**Protein content of mature zygotic embryos of maize Tuxpeño VS-535 [1-278 of 1390]**

Mature zygotic embryos were taken from kernels of the tropical maize cultivar Tuxpeño VS-535. At maturity the embryo has built up storage reserves and desiccation-protective proteins in preparation for seed dormancy. Proteins were extracted with phenol and analysed by label-free shotgun mass spectrometry.

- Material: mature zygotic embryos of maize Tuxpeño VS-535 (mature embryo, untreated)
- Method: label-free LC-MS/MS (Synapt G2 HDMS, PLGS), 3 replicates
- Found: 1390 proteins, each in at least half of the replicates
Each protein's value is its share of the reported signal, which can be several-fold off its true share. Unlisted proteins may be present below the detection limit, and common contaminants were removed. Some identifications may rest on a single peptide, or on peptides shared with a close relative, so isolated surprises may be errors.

gene or accession,accession,protein,amount (%)
LOC542382,Q7M1Z8,Globulin-2,4.1
B6UGJ0,B6UGJ0,Globulin-1 S allele,4.1
ZEAMMB73_Zm00001d034413,A0A1D6L7G4,Globulin-2,3.9
OsI_13867,A0A317YC42,Cupincin,3.9
Glb1-L,Q03865,Vicilin-like embryo storage protein,2.7
ZEAMMB73_Zm00001d033447,C0PGM3,Globulin-1 S allele,2.6
GLB1,P15590,Globulin-1 S allele,2.6
GLB1_0,A0A317YIM6,Globulin-1 S allele,2.6
Glb1-S,Q03866,Vicilin-like embryo storage protein,1.6
glbl,A0A0F6Q186,Globulin-1,1.3
glb-1,B2ZCV5,Globulin-1,1.3
ZEAMMB73_Zm00001d003801,A0A1D6EBM4,Vicilin-like seed storage protein,1.2
Q9SBF0,Q9SBF0,Globulin-1,1
O81252,O81252,Globulin-1,1
Q9SBF1,Q9SBF1,Globulin-1,1
Q9SBF2,Q9SBF2,Globulin-1,1
Q9SBE7,Q9SBE7,Globulin-1,0.97
O81251,O81251,Globulin-1,0.97
O81250,O81250,Globulin-1,0.86
O81253,O81253,Globulin-1,0.85
Q9SBE9,Q9SBE9,Globulin-1,0.83
Q9SBE8,Q9SBE8,Globulin-1,0.8
Q9SBE6,Q9SBE6,Globulin-1,0.79
O81255,O81255,Globulin-1,0.7
O81256,O81256,Globulin-1,0.7
Q94FF7,Q94FF7,Globulin 1,0.61
O81254,O81254,Globulin-1,0.61
Q94FF2,Q94FF2,Globulin 1,0.61
Q94FE8,Q94FE8,Globulin 1,0.61
Q94FE9,Q94FE9,Globulin 1,0.61
Q93WG6,Q93WG6,Globulin 1,0.61
Q94FF8,Q94FF8,Globulin 1,0.61
Q94FE7,Q94FE7,Globulin 1,0.61
Q94FF6,Q94FF6,Globulin 1,0.59
Q94FF4,Q94FF4,Globulin 1,0.45
Q94FF0,Q94FF0,Globulin 1,0.44
Q94FF1,Q94FF1,Globulin 1,0.44
LOC103639475,K7W272,Vicilin-like seed storage protein,0.41
ZEAMMB73_Zm00001d048176,A0A1D6PIB7,Vicilin-like seed storage protein,0.41
O81249,O81249,Globulin-1,0.38
At2g18540,A0A3L6DGJ0,Vicilin-like seed storage protein,0.37
GAPC2,Q09054,"Glyceraldehyde-3-phosphate dehydrogenase 2, cytosolic",0.36
LOC542718,B4FQW6,Glyceraldehyde-3-phosphate dehydrogenase,0.34
B6T7A4,B6T7A4,Glyceraldehyde-3-phosphate dehydrogenase,0.33
B6SJZ8,B6SJZ8,Glyceraldehyde-3-phosphate dehydrogenase,0.31
GAPC1,P08735,"Glyceraldehyde-3-phosphate dehydrogenase 1, cytosolic",0.31
ZEAMMB73_Zm00001d049641,C4JBS8,Glyceraldehyde-3-phosphate dehydrogenase,0.31
GAPC2_0,A0A3L6EAV8,Glyceraldehyde-3-phosphate dehydrogenase,0.31
GAPC1_1,A0A3L6EXQ6,Glyceraldehyde-3-phosphate dehydrogenase,0.3
R40C1_1,A0A317YG24,Ricin B-like lectin R40C1,0.28
GAPC1_2,A0A3L6F250,Glyceraldehyde-3-phosphate dehydrogenase 1_ cytosolic,0.28
ZEAMMB73_Zm00001d017121,A0A1D6HCF4,Glyceraldehyde-3-phosphate dehydrogenase4,0.27
GAPC3_0,A0A3L6EJY2,Glyceraldehyde-3-phosphate dehydrogenase,0.27
GAPC3_1,A0A3L6F6D7,Glyceraldehyde-3-phosphate dehydrogenase,0.27
GAPC3,Q43247,"Glyceraldehyde-3-phosphate dehydrogenase 3, cytosolic",0.27
B6TG76,B6TG76,Glyceraldehyde-3-phosphate dehydrogenase,0.26
gpc4,Q43359,Cytosolic glyceroldehyde-3-phosphate dehydrogenase GAPC4,0.26
B4G0L9,B4G0L9,Glyceraldehyde-3-phosphate dehydrogenase,0.26
C0PC38,C0PC38,Gp_dh_N domain-containing protein,0.25
B6SS31,B6SS31,Hydroxyproline-rich glycoprotein family protein,0.23
LOC542261,B4FAL9,Fructose-bisphosphate aldolase,0.22
ALF_1,A0A3L6FKA3,Fructose-bisphosphate aldolase,0.22
ZEAMMB73_Zm00001d022421,A0A1D6IMH7,Hydroxyproline-rich glycoprotein family protein,0.22
R40G2_0,A0A3L6DXA0,Ricin B-like lectin R40G2,0.22
Q9M7E0,Q9M7E0,Elongation factor 1-alpha,0.22
ZEAMMB73_Zm00001d009870,A0A1D6FMJ0,Elongation factor 1-alpha,0.22
LOC103635498,K7UUB7,Elongation factor 1-alpha,0.22
B4FY16,B4FY16,Elongation factor 1-alpha,0.22
ZEAMMB73_Zm00001d037873,A0A0B4J3C2,Elongation factor 1-alpha,0.22
ZEAMMB73_Zm00001d037905,A0A1D6M1N8,Elongation factor 1-alpha,0.22
REFA1_2,A0A3L6DQ08,Elongation factor 1-alpha,0.22
B6T433,B6T433,Elongation factor 1-alpha,0.22
REFA1_3,A0A3L6EAP6,Elongation factor 1-alpha,0.21
B6TBL5,B6TBL5,Elongation factor 1-alpha,0.21
LOC100037748,B6SKA7,Elongation factor 1-alpha,0.21
EF1-A,O50018,Elongation factor 1-alpha,0.21
EF1A,Q41803,Elongation factor 1-alpha,0.21
P08440,P08440,"Fructose-bisphosphate aldolase, cytoplasmic isozyme",0.21
EF1A_2,A0A3L6DBX0,Elongation factor 1-alpha,0.21
ALF_0,A0A3L6DSF8,Fructose-bisphosphate aldolase,0.21
LOC100272913,B4FWP0,Fructose-bisphosphate aldolase,0.2
LOC100286309,B6UHJ4,Elongation factor 1-alpha,0.19
GAPC,A0A0N9YMA1,Glyceraldehyde 3-phosphate dehydrogenase,0.19
LOC100284707,B6TWN7,Elongation factor 1-alpha,0.18
Zm00014a_037864,A0A3L6FT90,Elongation factor 1-alpha,0.18
ZEAMMB73_Zm00001d006596,A0A1D6EY66,Elongation factor 1-alpha,0.18
SCR_5,A0A317YBP3,Protein SCARECROW,0.18
ENO1_5,A0A3L6DHT0,Enolase 1,0.17
ENO1,P26301,Enolase 1,0.17
ZEAMMB73_Zm00001d046449,A0A1D6P2S1,Elongation factor 1-alpha9,0.17
GLB1_1,A0A3L6DDP4,Globulin-1 S allele,0.17
B4FRE1,B4FRE1,Elongation factor 1-alpha,0.17
C4J722,C4J722,Hydroxyproline-rich glycoprotein family protein,0.17
ZEAMMB73_Zm00001d045431,K7V794,Enolase 1,0.17
Q9M7E5,Q9M7E5,Elongation factor 1-alpha,0.17
B8A0W7,B8A0W7,phosphopyruvate hydratase,0.17
Q9M7E6,Q9M7E6,Elongation factor 1-alpha,0.16
ZEAMMB73_Zm00001d036904,A0A1D6LSD1,Elongation factor 1-alpha10,0.16
ADH1,Q41766,Alcohol dehydrogenase,0.15
OLE18,P21641,Oleosin Zm-II,0.15
Q9M7E1,Q9M7E1,Elongation factor 1-alpha,0.14
ZEAMMB73_Zm00001d033931,A0A1D6L3D5,Alcohol dehydrogenase 1,0.14
LOC100285098,B6U0S1,Elongation factor 2,0.13
B6UH21,B6UH21,Oleosin 18 kDa,0.13
OLE18_0,A0A317YHZ0,Oleosin,0.13
B6UGN9,B6UGN9,Oleosin,0.13
Zm00014a_006516,A0A3L6DKY3,Elongation factor 2,0.13
adh1A,Q5GA23,Alcohol dehydrogenase 1,0.13
ZEAMMB73_Zm00001d012770,A0A1D6GCC4,Putative translation elongation factor family protein,0.12
B6SIG5,B6SIG5,Triosephosphate isomerase_ cytosolic,0.12
LOC100273311,B4FUH2,Aspartate aminotransferase,0.12
ole17,Q43245,Oleosin,0.12
LOC103644298,A0A1D6LAW0,Elongation factor 2,0.12
LOC103639924,A0A1D6KE29,Heat shock protein 70,0.12
Q9M7E4,Q9M7E4,Elongation factor 1 alpha,0.11
B6SI53,B6SI53,Fructose-bisphosphate aldolase,0.11
C0PE24,C0PE24,"Triosephosphate isomerase, cytosolic",0.11
LOC103650526,B7ZZ42,Heat shock 70 kDa protein 3,0.11
ubq-1_0,A0A3L6EV15,Polyubiquitin-A,0.11
ZEAMMB73_Zm00001d053838,K7UBK6,Ubiquitin2,0.11
P12863,P12863,"Triosephosphate isomerase, cytosolic",0.11
ZEAMMB73_Zm00001d039865,B4FNW1,Triose phosphate isomerase4,0.11
TPIS_0,A0A3L6FJN5,Triosephosphate isomerase_ cytosolic,0.11
ubq-1_1,A0A3L6FBC1,Polyubiquitin-A,0.11
ZEAMMB73_Zm00001d041550,A0A1D6MWU6,Heat shock 70 kDa protein 3,0.11
ZEAMMB73_Zm00001d030725,A0A1D6KE24,Heat shock protein 70,0.11
Q41752,Q41752,Clone MubG1 ubiquitin,0.11
LOS1_3,A0A317YE50,Elongation factor 2,0.11
LOC542363,A0A1D6L3D1,Alcohol dehydrogenase 1,0.1
ZEAMMB73_Zm00001d015327,A0A1D6H1B5,Ubiquitin1,0.1
ZEAMMB73_Zm00001d030373,C0HGV5,Enolase2,0.1
ZEAMMB73_Zm00001d006796,A0A1D6F0W7,NAD(P)-binding Rossmann-fold superfamily protein,0.1
B6T3P9,B6T3P9,Enolase,0.1
B4FNZ9,B4FNZ9,General stress protein 39,0.1
ENO2,P42895,Enolase 2,0.1
ZEAMMB73_Zm00001d043382,A0A1D6NB04,Aspartate aminotransferase,0.1
ZEAMMB73_Zm00001d043834,A0A1D6NFC0,ATP synthase subunit beta,0.099
Q9M7E3,Q9M7E3,Elongation factor 1-alpha,0.098
B4FRM3,B4FRM3,fructose-bisphosphate aldolase,0.098
LOC100281806,B6SZ69,Heat shock cognate 70 kDa protein 2,0.098
ATPB_4,A0A3L6EC26,ATP synthase subunit beta,0.098
B6U1E4,B6U1E4,Heat shock cognate 70 kDa protein 2,0.098
ZEAMMB73_Zm00001d038929,C0HF32,ATP synthase subunit beta,0.097
ATPB,P19023,"ATP synthase subunit beta, mitochondrial",0.097
PER1_1,A0A3L6E0A7,1-Cys peroxiredoxin PER1,0.094
ZEAMMB73_Zm00001d028630,A0A1D6JY67,Heat shock cognate 70 kDa protein 2,0.094
LOC100501536,C4J410,Heat shock 70 kDa protein,0.094
LOC100037830,B4FZB0,Thioredoxin domain-containing protein,0.093
PER1,A2SZW8,1-Cys peroxiredoxin PER1,0.093
B6SJB3,B6SJB3,Peroxiredoxin,0.093
ZEAMMB73_Zm00001d036086,A0A1D6LKN6,Enolase,0.093
LOC103635762,K7VW90,Putative mediator of RNA polymerase II transcription subunit 37c,0.093
LOC103651028,A0A1D6N7I4,Putative mediator of RNA polymerase II transcription subunit 37c,0.093
LOC541942,C0P5Y3,5-methyltetrahydropteroyltriglutamate--homocysteine methyltransferase 1,0.092
Zm00014a_037403,A0A317Y087,5-methyltetrahydropteroyltriglutamate--homocysteine S-methyltransferase,0.092
Q8W529,Q8W529,Methionine synthase,0.091
ZEAMMB73_Zm00001d010529,A0A1D6FRN4,Putative mediator of RNA polymerase II transcription subunit 37c,0.091
ATPB_2,A0A3L6DNQ9,ATP synthase subunit beta,0.09
ZEAMMB73_Zm00001d009488,A0A1D6FJP5,ATP synthase subunit beta,0.09
ZEAMMB73_Zm00001d012420,A0A1D6G8N5,Heat shock 70 kDa protein,0.089
B6SVV9,B6SVV9,ATP synthase subunit beta,0.089
ZEAMMB73_Zm00001d042922,A0A1D6N7I6,Putative mediator of RNA polymerase II transcription subunit 37c,0.088
ENO1_4,A0A3L6EA14,Enolase 1,0.086
ZEAMMB73_Zm00001d031128,A0A1D6KGM2,5-methyltetrahydropteroyltriglutamate--homocysteine methyltransferase 1,0.084
UBQ10,A0A3L6F918,Polyubiquitin 10,0.081
ZEAMMB73_Zm00001d053834,Q41754,Polyubiquitin containing 7 ubiquitin monomers,0.081
LOC100191846,B4FAD9,UTP--glucose-1-phosphate uridylyltransferase,0.08
HSP70,P11143,Heat shock 70 kDa protein,0.078
LOC100272911,K7VJF3,Heat shock 70 kDa protein 5,0.076
MubC5,Q41751,Polyubiquitin,0.076
ZEAMMB73_Zm00001d021421,A0A1D6IAS8,UTP--glucose-1-phosphate uridylyltransferase,0.076
ZEAMMB73_Zm00001d034771,A0A1D6LAW3,Elongation factor 2,0.075
Os01g0760600,A0A3L6FA48,Aspartate aminotransferase,0.072
PGMC2_0,A0A3L6E132,Phosphoglucomutase_ cytoplasmic 2,0.072
ZEAMMB73_Zm00001d042453,A0A1D6N430,Aldolase1,0.072
LOC542263,B4FJ41,Oleosin,0.071
B6UGS3,B6UGS3,Oleosin,0.071
B6TMT0,B6TMT0,Uncharacterized protein,0.071
chiB,B8QV19,Chitinase,0.071
OLE16,P13436,Oleosin Zm-I,0.07
B6T305,B6T305,Oleosin,0.07
MED37E_1,A0A317YG34,Putative mediator of RNA polymerase II transcription subunit 37e,0.069
LOC100274579,B4G0K4,Phosphoglycerate kinase,0.069
CHIB_1,A0A3L6GDS4,Endochitinase B,0.069
MED37E_0,A0A3L6FMN3,Putative mediator of RNA polymerase II transcription subunit 37e,0.068
B4FAE5,B4FAE5,"phosphoglucomutase (alpha-D-glucose-1,6-bisphosphate-dependent)",0.067
P93804,P93804,"Phosphoglucomutase, cytoplasmic 1",0.067
ZEAMMB73_Zm00001d013428,A0A1D6GJ73,Phosphoglucomutase2,0.067
PGMC1,A0A3L6EKW9,Phosphoglucomutase_ cytoplasmic 1,0.066
LOC100191463,B6T4R3,UTP--glucose-1-phosphate uridylyltransferase,0.064
Zm00014a_014246,A0A3L6ELF9,Phosphoglycerate kinase,0.064
MED37C_1,A0A317Y6H2,Putative mediator of RNA polymerase II transcription subunit 37c,0.063
ZEAMMB73_Zm00001d038163,A0A1D6M427,Pyruvate orthophosphate dikinase1,0.063
PPDK1_1,A0A3L6EDS2,Pyruvate_ phosphate dikinase 1_ chloroplastic,0.062
B7ZYP6,B7ZYP6,"pyruvate, phosphate dikinase",0.062
PPDK1,E9NQE5,Pyruvate orthophosphate dikinase 1,0.061
ppdk,B8YDC0,Pyruvate_ phosphate dikinase,0.061
C5IHF1,C5IHF1,Pyruvate_ phosphate dikinase,0.061
C5IHC7,C5IHC7,Pyruvate_ phosphate dikinase,0.061
B6TJ90,B6TJ90,Multifunctional fusion protein,0.061
ZEAMMB73_Zm00001d047799,A0A1D6PDJ3,Heat shock 70 kDa protein 5,0.061
LOC100191900,B4FAK9,Glyceraldehyde-3-phosphate dehydrogenase,0.061
B4FRL9,B4FRL9,Uncharacterized protein,0.061
ZEAMMB73_Zm00001d006309,A0A1D6EUP8,UTP--glucose-1-phosphate uridylyltransferase,0.06
C5IHD9,C5IHD9,Pyruvate_ phosphate dikinase,0.06
C5IHD5,C5IHD5,Pyruvate_ phosphate dikinase,0.06
atp1,Q1KKB1,ATP synthase subunit alpha,0.059
atp1-a2,Q6R987,ATP synthase subunit alpha,0.059
B8A293,B8A293,Glyceraldehyde-3-phosphate dehydrogenase,0.059
ZEAMMB73_Zm00001d015383,A0A1D6H1J5,Glyceraldehyde-3-phosphate dehydrogenase,0.059
LOC100282981,A0A1D6H1J8,Glyceraldehyde-3-phosphate dehydrogenase,0.059
C5IHD3,C5IHD3,Pyruvate_ phosphate dikinase,0.059
HSP70_4,A0A3L6DM86,Heat shock protein,0.059
ATPA,P05494,"ATP synthase subunit alpha, mitochondrial",0.058
HSP70_5,A0A3L6FJM2,Heat shock cognate protein,0.058
ZEAMMB73_Zm00001d053798,A0A1D6QSB0,Glyceraldehyde-3-phosphate dehydrogenase,0.058
ZEAMMB73_Zm00001d049975,A0A1D6PZ66,Enoyl-[acyl-carrier-protein] reductase,0.058
MED37C_0,A0A3L6DLH0,Putative mediator of RNA polymerase II transcription subunit 37c,0.057
ZEAMMB73_Zm00001d033746,A0A1D6L1Y9,Phosphoglucomutase1,0.057
P93805,P93805,"Phosphoglucomutase, cytoplasmic 2",0.057
C0PHV6,C0PHV6,"phosphoglucomutase (alpha-D-glucose-1,6-bisphosphate-dependent)",0.057
UGPA_1,A0A3L6E585,UTP--glucose-1-phosphate uridylyltransferase,0.057
BIPE2,P24067,Luminal-binding protein 2,0.057
CLPB1,A0A3L6EIV0,Chaperone protein ClpB1,0.057
ZEAMMB73_Zm00001d054043,B4FWJ8,Binding protein homolog2,0.057
B6T0P4,B6T0P4,Histone H4,0.056
BIPE3,O24581,Luminal-binding protein 3,0.056
B6SYV9,B6SYV9,Histone H4,0.056
LOC100283693,B6SLE7,Legumin-like protein,0.056
B6TFY8,B6TFY8,Histone H4,0.056
B6TIH3,B6TIH3,Histone H4,0.056
H4,Q41811,Histone H4.3,0.056
B6T2G0,B6T2G0,Histone H4,0.056
B6TP44,B6TP44,Histone H4,0.056
Zm00014a_030392,A0A317YIW7,Enolase 2,0.056
C5IHD1,C5IHD1,Pyruvate_ phosphate dikinase,0.055
ZEAMMB73_Zm00001d013367,A0A1D6GIG4,Tubulin alpha chain,0.055
LOC100381303,B6SPX4,Tubulin alpha chain,0.055
C5IHE1,C5IHE1,Pyruvate_ phosphate dikinase,0.055
ZEAMMB73_Zm00001d037877,A0A1D6M1J1,Elongation factor 1-alpha,0.054
BIPE2_0,A0A3L6ELZ4,Luminal-binding protein 2,0.054
Os02g0146600_0,A0A3L6EUV2,Eukaryotic initiation factor 4A-3,0.054
TUBA1,P14640,Tubulin alpha-1 chain,0.053
SPBC29A10.10c_3,A0A3L6DXC0,Histone H4,0.053
REFA1_6,A0A3L6EA27,Elongation factor 1-alpha,0.053
HSP70_11,A0A3L6DEU1,Heat shock cognate protein,0.053
C5IHD6,C5IHD6,Pyruvate_ phosphate dikinase,0.053
C5IHD4,C5IHD4,Pyruvate_ phosphate dikinase,0.053
RP-P0_1,A0A3L6E9M0,60S acidic ribosomal protein P0,0.052
C5IHC9,C5IHC9,Pyruvate_ phosphate dikinase,0.052
PGMC2_3,A0A317Y4Q7,Phosphoglucomutase_ cytoplasmic 2,0.052
Zm00014a_032358,A0A3L6EGN1,Eukaryotic initiation factor 4A-3,0.051
B4FPR8,B4FPR8,Elongation factor 2,0.051
C5IHC4,C5IHC4,Pyruvate_ phosphate dikinase,0.051
ZEAMMB73_Zm00001d014673,C0PHE3,Eucaryotic initiation factor4,0.051
B6T275,B6T275,Histone H4,0.05
Pgk-2,Q84JX6,Phosphoglycerate kinase,0.05
ATPA_0,A0A3L6FLE3,ATP synthase subunit alpha,0.05
B6TGA3,B6TGA3,Histone H4,0.05
B6T0G9,B6T0G9,Histone H4,0.05
LOC103647533,A0A1D6ES19,Heat shock protein 90-2,0.049
ZEAMMB73_Zm00001d021788,A0A1D6IFM0,Elongation factor 1-alpha,0.049
HSP101,Q6RYQ7,Heat shock protein HSP101,0.049
tif-4A3,O24449,Translational initiation factor eIF-4A,0.049
B6SJU5,B6SJU5,Polyubiquitin containing 7 ubiquitin monomers,0.049
ZEAMMB73_Zm00001d035560,A0A1D6LH94,Dirigent protein,0.048
LOC541780,C0PDC7,Chaperone protein ClpB1,0.048
C0PA67,C0PA67,Tubulin beta chain,0.048
LOC100272368,A0A1D6I6T8,Heat shock protein 90-2,0.048
eIF-4A,O24558,Translation initiation factor,0.048
ZEAMMB73_Zm00001d040375,A0A1D6MQG5,Triosephosphate isomerase cytosolic,0.047
ZEAMMB73_Zm00001d031332,A0A1D6KID1,Heat shock protein 90-2,0.047
HSP90-1,C1K9J1,Heat shock protein 90,0.047
Zm00014a_015931,A0A3L6EC07,Malate dehydrogenase,0.047
ZEAMMB73_Zm00001d035201,B4FNM4,60S acidic ribosomal protein P0,0.047
ZEAMMB73_Zm00001d011087,A0A1D6FW13,Actin-7,0.047
HSP81-1_0,A0A3L6F8S8,Heat shock protein 81-1,0.046
AC97_3,A0A3L6EDH5,Actin-97,0.046

Vicilin-type 7S storage globulins (Globulin-1 and Globulin-2) make up the top of the list, consistent with a reserve-filled mature embryo. Glycolytic enzymes such as glyceraldehyde-3-phosphate dehydrogenase rank below them. Many globulin entries are allelic or redundant sequences that share peptides.